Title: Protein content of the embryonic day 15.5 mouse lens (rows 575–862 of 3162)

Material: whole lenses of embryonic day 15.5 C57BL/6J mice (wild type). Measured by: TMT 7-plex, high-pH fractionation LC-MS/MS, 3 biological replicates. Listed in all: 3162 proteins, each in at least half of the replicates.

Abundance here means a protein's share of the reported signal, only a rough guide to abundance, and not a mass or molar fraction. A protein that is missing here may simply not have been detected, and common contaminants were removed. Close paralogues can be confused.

• Rab14 Ras-related protein Rab-14	140 ppm
• Hnrnph2/Hnrnph1 Heterogeneous nuclear ribonucleoprotein H2	140 ppm
• Lrpap1 Alpha-2-macroglobulin receptor-associated protein	140 ppm
• Septin7 Septin-7	140 ppm
• Arpc2 Actin-related protein 2/3 complex subunit 2	140 ppm
• Ube2v1 Ubiquitin-conjugating enzyme E2 variant 1	140 ppm
• Adk Adenosine kinase	140 ppm
• Ddx5 Probable ATP-dependent RNA helicase DDX5	140 ppm
• Eif4g2 Eukaryotic translation initiation factor 4 gamma 2	140 ppm
• Mars1 Methionine--tRNA ligase, cytoplasmic	140 ppm
• Ktn1 Kinectin	140 ppm
• Mapre1 Microtubule-associated protein RP/EB family member 1	140 ppm
• Vcl Vinculin	140 ppm
• Akr1a1 Aldo-keto reductase family 1 member A1	140 ppm
• Rpl36a Large ribosomal subunit protein eL42	140 ppm
• Itgb1 Integrin beta-1	140 ppm
• Celf1 CUGBP Elav-like family member 1	140 ppm
• Eif3d Eukaryotic translation initiation factor 3 subunit D	140 ppm
• Eloc Elongin-C	140 ppm
• Ddx3x ATP-dependent RNA helicase DDX3X	140 ppm
• Tsn Translin	140 ppm
• Nrdc Nardilysin	140 ppm
• Vps35 Vacuolar protein sorting-associated protein 35	140 ppm
• Cad Multifunctional protein CAD	140 ppm
• Matr3 Matrin-3	140 ppm
• Calu Calumenin	130 ppm
• Uba2 SUMO-activating enzyme subunit 2	130 ppm
• Pepd Xaa-Pro dipeptidase	130 ppm
• Dctn1 Dynactin subunit 1	130 ppm
• Rab7a Ras-related protein Rab-7a	130 ppm
• Prdx5 Peroxiredoxin-5, mitochondrial	130 ppm
• Psmb1 Proteasome subunit beta type-1	130 ppm
• Psmd7 26S proteasome non-ATPase regulatory subunit 7	130 ppm
• Hmgcs1 Hydroxymethylglutaryl-CoA synthase, cytoplasmic	130 ppm
• Dld Dihydrolipoyl dehydrogenase, mitochondrial	130 ppm
• Ruvbl1 RuvB-like 1	130 ppm
• Atp5pd ATP synthase peripheral stalk subunit d, mitochondrial	130 ppm
• Glg1 Golgi apparatus protein 1	130 ppm
• Hdlbp Vigilin	130 ppm
• Tardbp TAR DNA-binding protein 43	130 ppm
• Mtpn Myotrophin	130 ppm
• Aldh2 Aldehyde dehydrogenase, mitochondrial	130 ppm
• Hip1 Huntingtin-interacting protein 1	130 ppm
• Etfa Electron transfer flavoprotein subunit alpha, mitochondrial	130 ppm
• Kpna4/Kpna3 Importin subunit alpha-3	130 ppm
• Eif3g Eukaryotic translation initiation factor 3 subunit G	130 ppm
• Palm/Pakap Paralemmin-1	130 ppm
• Sae1 SUMO-activating enzyme subunit 1	130 ppm
• Aimp1 Aminoacyl tRNA synthase complex-interacting multifunctional protein 1	130 ppm
• Sf3b3 Splicing factor 3B subunit 3	130 ppm
• Pak2 Serine/threonine-protein kinase PAK 2	130 ppm
• Igf2bp3 Insulin-like growth factor 2 mRNA-binding protein 3	130 ppm
• Rab2a Ras-related protein Rab-2A	130 ppm
• Sdha Succinate dehydrogenase [ubiquinone] flavoprotein subunit, mitochondrial	130 ppm
• Myo6 Unconventional myosin-VI	130 ppm
• Snx5 Sorting nexin-5	130 ppm
• Cops2 COP9 signalosome complex subunit 2	130 ppm
• Actr1a/Actr1b Alpha-centractin	130 ppm
• Capn2 Calpain-2 catalytic subunit	130 ppm
• Cadm1 Cell adhesion molecule 1	130 ppm
• Uso1 General vesicular transport factor p115	130 ppm
• Psme1 Proteasome activator complex subunit 1	130 ppm
• Apeh Acylamino-acid-releasing enzyme	130 ppm
• Pafah1b3 Platelet-activating factor acetylhydrolase IB subunit alpha1	130 ppm
• Rpl36 Large ribosomal subunit protein eL36	130 ppm
• Uqcrc2 Cytochrome b-c1 complex subunit 2, mitochondrial	120 ppm
• Myl6 Myosin light polypeptide 6	120 ppm
• Atp6v1e1 V-type proton ATPase subunit E 1	120 ppm
• Hnrnpa0 Heterogeneous nuclear ribonucleoprotein A0	120 ppm
• Etfb Electron transfer flavoprotein subunit beta	120 ppm
• Elp1 Elongator complex protein 1	120 ppm
• Arcn1 Coatomer subunit delta	120 ppm
• Rangap1 Ran GTPase-activating protein 1	120 ppm
• Psmd14 26S proteasome non-ATPase regulatory subunit 14	120 ppm
• Eif1ax Eukaryotic translation initiation factor 1A, X-chromosomal	120 ppm
• G3bp1 Ras GTPase-activating protein-binding protein 1	120 ppm
• Ube2k Ubiquitin-conjugating enzyme E2 K	120 ppm
• Pgm5/Pgm1 Phosphoglucomutase-like protein 5	120 ppm
• Parp1 Poly [ADP-ribose] polymerase 1	120 ppm
• Arpc5 Actin-related protein 2/3 complex subunit 5	120 ppm
• Oga Protein O-GlcNAcase	120 ppm
• Pdap1 28 kDa heat- and acid-stable phosphoprotein	120 ppm
• Aldh9a1 4-trimethylaminobutyraldehyde dehydrogenase	120 ppm
• Actr2 Actin-related protein 2	120 ppm
• Psmb2 Proteasome subunit beta type-2	120 ppm
• Uggt1 UDP-glucose:glycoprotein glucosyltransferase 1	120 ppm
• Sugt1 Protein SGT1 homolog	120 ppm
• Phb2 Prohibitin-2	120 ppm
• Ldhb/Ldha L-lactate dehydrogenase B chain	120 ppm
• Vdac1 Non-selective voltage-gated ion channel VDAC1	120 ppm
• Prkaca/Prkacb cAMP-dependent protein kinase catalytic subunit alpha	120 ppm
• Gnai3/Gnas/Gna13/… Guanine nucleotide-binding protein G(i) subunit alpha-3	120 ppm
• Copb1 Coatomer subunit beta	120 ppm
• Sri Sorcin	120 ppm
• Tomm70 Mitochondrial import receptor subunit TOM70	120 ppm
• Elavl1 ELAV-like protein 1	120 ppm
• Rtn3 Reticulon-3	120 ppm
• Shmt2 Serine hydroxymethyltransferase, mitochondrial	120 ppm
• Fxr1 RNA-binding protein FXR1	120 ppm
• Prmt5 Protein arginine N-methyltransferase 5	110 ppm
• Pitrm1 Presequence protease, mitochondrial	110 ppm
• Hars1 Histidine--tRNA ligase, cytoplasmic	110 ppm
• Coro1c Coronin-1C	110 ppm
• Tpr Nucleoprotein TPR	110 ppm
• Atp5if1 ATPase inhibitor, mitochondrial	110 ppm
• Usp10 Ubiquitin carboxyl-terminal hydrolase 10	110 ppm
• Gng5 Guanine nucleotide-binding protein G(I)/G(S)/G(O) subunit gamma-5	110 ppm
• Arf3 ADP-ribosylation factor 3	110 ppm, seen in 2 of 3
• Ehd1 EH domain-containing protein 1	110 ppm
• Pitpna/Pitpnb Phosphatidylinositol transfer protein alpha isoform	110 ppm
• Srm Spermidine synthase	110 ppm
• Dynll1 Dynein light chain 1, cytoplasmic	110 ppm
• Tbcd Tubulin-specific chaperone D	110 ppm
• Stk39 STE20/SPS1-related proline-alanine-rich protein kinase	110 ppm
• Scp2 Sterol carrier protein 2	110 ppm
• Ap2m1 AP-2 complex subunit mu	110 ppm
• Sucla2 Succinate--CoA ligase [ADP-forming] subunit beta, mitochondrial	110 ppm
• Rcc2 Protein RCC2	110 ppm
• Ap2b1 AP-2 complex subunit beta	110 ppm
• Gps1 COP9 signalosome complex subunit 1	110 ppm
• Rbbp4 Histone-binding protein RBBP4	110 ppm
• Eml2 Echinoderm microtubule-associated protein-like 2	110 ppm
• Ybx3/Ybx1 Y-box-binding protein 3	110 ppm
• Nckap1 Nck-associated protein 1	110 ppm
• Huwe1 E3 ubiquitin-protein ligase HUWE1	110 ppm
• Plaat3 Phospholipase A and acyltransferase 3	110 ppm
• Ube2o (E3-independent) E2 ubiquitin-conjugating enzyme UBE2O	110 ppm
• Eif3k Eukaryotic translation initiation factor 3 subunit K	110 ppm
• Glud1 Glutamate dehydrogenase 1, mitochondrial	110 ppm
• Txnl1 Thioredoxin-like protein 1	110 ppm
• Lgals1 Galectin-1	110 ppm
• Apoa1 Apolipoprotein A-I	110 ppm
• Psmb4 Proteasome subunit beta type-4	110 ppm
• Snrnp200 U5 small nuclear ribonucleoprotein 200 kDa helicase	110 ppm
• Dlst Dihydrolipoyllysine-residue succinyltransferase component of 2-oxoglutarate dehydrogenase complex, mitochondrial	110 ppm
• Napa Alpha-soluble NSF attachment protein	110 ppm
• Atp6v1b2 V-type proton ATPase subunit B, brain isoform	110 ppm
• Tuba4a Tubulin alpha-4A chain	110 ppm
• Sgta Small glutamine-rich tetratricopeptide repeat-containing protein alpha	100 ppm
• Mthfd1 C-1-tetrahydrofolate synthase, cytoplasmic	100 ppm
• Cat Catalase	100 ppm
• Tars1 Threonine--tRNA ligase 1, cytoplasmic	100 ppm
• Farsa Phenylalanine--tRNA ligase alpha subunit	100 ppm
• Xpnpep1 Xaa-Pro aminopeptidase 1	100 ppm
• Snrpd2 Small nuclear ribonucleoprotein Sm D2	100 ppm
• Epb41 Protein 4.1	100 ppm
• Tmpo Lamina-associated polypeptide 2, isoforms beta/delta/epsilon/gamma	100 ppm
• Oat Ornithine aminotransferase, mitochondrial	100 ppm
• Atp5f1e ATP synthase F(1) complex subunit epsilon, mitochondrial	100 ppm
• Ctbp2/Ctbp1 C-terminal-binding protein 2	100 ppm
• Atp5pf ATP synthase peripheral stalk subunit F6, mitochondrial	100 ppm
• Cul4a/Cul4b Cullin-4A	100 ppm
• Ykt6 Synaptobrevin homolog YKT6	100 ppm
• Prrc2c Protein PRRC2C	100 ppm
• Por NADPH--cytochrome P450 reductase	100 ppm
• Dhx9 ATP-dependent RNA helicase A	100 ppm
• Tpm4 Tropomyosin alpha-4 chain	100 ppm
• Eif3m Eukaryotic translation initiation factor 3 subunit M	100 ppm
• Sdhb Succinate dehydrogenase [ubiquinone] iron-sulfur subunit, mitochondrial	100 ppm
• Tnpo1/Tnpo2 Transportin-1	100 ppm
• Atox1 Copper transport protein ATOX1	99 ppm
• Snrpa U1 small nuclear ribonucleoprotein A	99 ppm
• Rcn3 Reticulocalbin-3	99 ppm
• Abcf1 ATP-binding cassette sub-family F member 1	99 ppm
• Lgsn Lengsin	98 ppm
• Tmed10 Transmembrane emp24 domain-containing protein 10	98 ppm
• Grhpr Glyoxylate reductase/hydroxypyruvate reductase	98 ppm
• Tmx1 Thioredoxin-related transmembrane protein 1	98 ppm
• Dis3l2 DIS3-like exonuclease 2	98 ppm
• Myl12b Myosin regulatory light chain 12B	97 ppm
• Dnajb1 DnaJ homolog subfamily B member 1	97 ppm
• Hmgn1 Non-histone chromosomal protein HMG-14	97 ppm
• Manf Mesencephalic astrocyte-derived neurotrophic factor	96 ppm
• Hmbs Porphobilinogen deaminase	96 ppm
• Nono Non-POU domain-containing octamer-binding protein	96 ppm
• Ruvbl2 RuvB-like 2	96 ppm
• Aldh18a1 Delta-1-pyrroline-5-carboxylate synthase	96 ppm
• Eif3f Eukaryotic translation initiation factor 3 subunit F	95 ppm
• Klc1 Kinesin light chain 1	95 ppm
• Ap1m1 AP-1 complex subunit mu-1	95 ppm
• Nolc1 Nucleolar and coiled-body phosphoprotein 1	94 ppm
• Dnajc7 DnaJ homolog subfamily C member 7	94 ppm
• Tecr Very-long-chain enoyl-CoA reductase	94 ppm
• Aimp2 Aminoacyl tRNA synthase complex-interacting multifunctional protein 2	94 ppm
• Ubr4 E3 ubiquitin-protein ligase UBR4	93 ppm
• Eci1 Enoyl-CoA delta isomerase 1, mitochondrial	93 ppm
• G3bp2 Ras GTPase-activating protein-binding protein 2	93 ppm
• Arpc3 Actin-related protein 2/3 complex subunit 3	93 ppm
• Pdlim1 PDZ and LIM domain protein 1	93 ppm
• Cul1 Cullin-1	93 ppm
• Ap2a1 AP-2 complex subunit alpha-1	93 ppm
• Ppp2cb/Ppp2ca Serine/threonine-protein phosphatase 2A catalytic subunit beta isoform	93 ppm
• Arpp19 cAMP-regulated phosphoprotein 19	93 ppm
• Actn3/Actn4/Actn1 Alpha-actinin-3	93 ppm, seen in 2 of 3
• Nid1 Nidogen-1	93 ppm
• Prpf8 Pre-mRNA-processing-splicing factor 8	92 ppm
• Cpt2 Carnitine O-palmitoyltransferase 2, mitochondrial	92 ppm
• Rab5c/Rab5a/Rab5b Ras-related protein Rab-5C	92 ppm
• Dnpep Aspartyl aminopeptidase	92 ppm
• G6pdx Glucose-6-phosphate 1-dehydrogenase X	92 ppm
• Atp5me ATP synthase F(0) complex subunit e, mitochondrial	92 ppm
• Pon2 Serum paraoxonase/arylesterase 2	92 ppm
• Gpd1l Glycerol-3-phosphate dehydrogenase 1-like protein	91 ppm
• Nucks1 Nuclear ubiquitous casein and cyclin-dependent kinase substrate 1	91 ppm
• Sec61b Protein transport protein Sec61 subunit beta	91 ppm
• Add2 Beta-adducin	91 ppm
• Vdac2 Non-selective voltage-gated ion channel VDAC2	90 ppm
• Txnrd1 Thioredoxin reductase 1, cytoplasmic	90 ppm
• Cxadr Coxsackievirus and adenovirus receptor homolog	90 ppm
• Psmb3 Proteasome subunit beta type-3	90 ppm
• Grb2 Growth factor receptor-bound protein 2	90 ppm
• Uqcrc1 Cytochrome b-c1 complex subunit 1, mitochondrial	90 ppm
• Arvcf Splicing regulator ARVCF	90 ppm
• Plaa Phospholipase A-2-activating protein	90 ppm
• Sh3bgrl3 SH3 domain-binding glutamic acid-rich-like protein 3	90 ppm
• Eif4e Eukaryotic translation initiation factor 4E	89 ppm
• Mybbp1a Myb-binding protein 1A	89 ppm
• Usp14 Ubiquitin carboxyl-terminal hydrolase 14	89 ppm
• Spart Spartin	89 ppm
• Dnm2/Dnm3 Dynamin-2	89 ppm
• Ipo4 Importin-4	88 ppm
• Pfdn2 Prefoldin subunit 2	88 ppm
• Mapre3/Mapre1 Microtubule-associated protein RP/EB family member 3	88 ppm
• Rps26 Small ribosomal subunit protein eS26	87 ppm
• Ahcyl1/Ahcyl2/Ahcy S-adenosylhomocysteine hydrolase-like protein 1	87 ppm
• Thrap3 Thyroid hormone receptor-associated protein 3	87 ppm
• Dhx15 ATP-dependent RNA helicase DHX15	87 ppm
• Cox6c Cytochrome c oxidase subunit 6C	87 ppm
• Pfdn5 Prefoldin subunit 5	87 ppm
• Arpc4 Actin-related protein 2/3 complex subunit 4	87 ppm
• Hsd17b4 Peroxisomal multifunctional enzyme type 2	87 ppm
• Hprt1 Hypoxanthine-guanine phosphoribosyltransferase	86 ppm
• Eftud2 116 kDa U5 small nuclear ribonucleoprotein component	86 ppm
• C1qbp Complement component 1 Q subcomponent-binding protein, mitochondrial	86 ppm
• Echs1 Enoyl-CoA hydratase, mitochondrial	86 ppm
• Dync1li1 Cytoplasmic dynein 1 light intermediate chain 1	86 ppm
• Cab39 Calcium-binding protein 39	85 ppm
• Snu13 NHP2-like protein 1	85 ppm
• Cox6b1 Cytochrome c oxidase subunit 6B1	85 ppm
• Tkfc Triokinase/FMN cyclase	85 ppm
• Smco3 Single-pass membrane and coiled-coil domain-containing protein 3	85 ppm
• Hadhb Trifunctional enzyme subunit beta, mitochondrial	85 ppm
• Lman1 Protein ERGIC-53	84 ppm
• Psmd4 26S proteasome non-ATPase regulatory subunit 4	84 ppm
• Arhgap1 Rho GTPase-activating protein 1	84 ppm
• Lrrc47 Leucine-rich repeat-containing protein 47	84 ppm
• Snx2 Sorting nexin-2	84 ppm
• Srsf6 Serine/arginine-rich splicing factor 6	84 ppm
• Jpt2 Jupiter microtubule associated homolog 2	84 ppm
• Rcn2 Reticulocalbin-2	84 ppm
• Kpna3 Importin subunit alpha-4	83 ppm
• Pfdn6 Prefoldin subunit 6	83 ppm
• S100a4 Protein S100-A4	83 ppm
• Ppp1r7 Protein phosphatase 1 regulatory subunit 7	83 ppm
• Nsun2 RNA cytosine C(5)-methyltransferase NSUN2	83 ppm
• Psma2 Proteasome subunit alpha type-2	83 ppm
• Nup93 Nuclear pore complex protein Nup93	82 ppm
• Septin9 Septin-9	82 ppm
• H2ax Histone H2AX	82 ppm
• Hbs1l HBS1-like protein	82 ppm
• Sorbs1 Sorbin and SH3 domain-containing protein 1	82 ppm
• Cops3 COP9 signalosome complex subunit 3	82 ppm
• Afdn Afadin	81 ppm
• Eif2a Eukaryotic translation initiation factor 2A	81 ppm
• Smarcc1/Smarcc2 SWI/SNF complex subunit SMARCC1	81 ppm
• Gtf2i General transcription factor II-I	81 ppm
• Copg1 Coatomer subunit gamma-1	81 ppm
• Atp6v1c1 V-type proton ATPase subunit C 1	81 ppm
• Atp5f1d ATP synthase F(1) complex subunit delta, mitochondrial	81 ppm
• Ergic1 Endoplasmic reticulum-Golgi intermediate compartment protein 1	81 ppm
• Gmps GMP synthase [glutamine-hydrolyzing]	81 ppm
• Itga6 Integrin alpha-6	80 ppm
• Lmna/Lmnb1/Lmnb2 Prelamin-A/C	80 ppm
• Rbp1 Retinol-binding protein 1	80 ppm
• Snx6 Sorting nexin-6	80 ppm
• Erh Enhancer of rudimentary homolog	80 ppm
• Vps29 Vacuolar protein sorting-associated protein 29	80 ppm
• Cnn2/Cnn3 Calponin-2	80 ppm
• Anp32e Acidic leucine-rich nuclear phosphoprotein 32 family member E	80 ppm
• Acat1 Acetyl-CoA acetyltransferase, mitochondrial	80 ppm
• Ddost Dolichyl-diphosphooligosaccharide--protein glycosyltransferase 48 kDa subunit	80 ppm
• Pycr3 Pyrroline-5-carboxylate reductase 3	79 ppm
• Galk1 Galactokinase	79 ppm
• Dync1i2 Cytoplasmic dynein 1 intermediate chain 2	79 ppm
• Cndp2 Cytosolic non-specific dipeptidase	78 ppm
• Rbmxl1 RNA binding motif protein, X-linked-like-1	78 ppm
• Drg1 Developmentally-regulated GTP-binding protein 1	78 ppm
• Prps2/Prps1 Ribose-phosphate pyrophosphokinase 2	78 ppm